# PET hydrolase/cutinase-like domain-containing protein (PA14_16100) in Pseudomonas aeruginosa

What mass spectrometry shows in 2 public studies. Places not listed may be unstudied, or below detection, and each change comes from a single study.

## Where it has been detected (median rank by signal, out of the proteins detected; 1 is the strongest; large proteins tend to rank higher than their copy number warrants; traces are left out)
- pellicle biofilm  no. 130 of 1800 (1 study)
- cultured cells  no. 2300 of 4400 (1 study)

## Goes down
- nutrient-replete growth vs 48 h nitrogen starvation — Pseudomonas aeruginosa UCBPP-PA14 cells in MOPS minimal medium — 17x (n=4)